== PS 20:0_20:4 ==

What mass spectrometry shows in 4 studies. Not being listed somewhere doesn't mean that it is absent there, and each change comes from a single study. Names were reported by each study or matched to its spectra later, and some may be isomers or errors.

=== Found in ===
- blood plasma (Homo sapiens) [2 studies]
- tongue (Homo sapiens) [1 study]
- liver (Mus musculus) [1 study]